# Proteus mirabilis lysS Lysine--tRNA ligase

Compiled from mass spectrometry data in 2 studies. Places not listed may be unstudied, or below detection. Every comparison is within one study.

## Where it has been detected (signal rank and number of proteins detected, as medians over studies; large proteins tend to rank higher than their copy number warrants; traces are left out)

* cultured cells | no. 110 of 1700 (1 study)
* biofilm (Proteus mirabilis with Escherichia coli with Enterococcus faecalis) | no. 650 of 5700 (1 study)
* biofilm (Proteus mirabilis with Enterococcus faecalis) | no. 640 of 5000 (1 study)
* biofilm (Proteus mirabilis with Escherichia coli) | no. 660 of 5300 (1 study)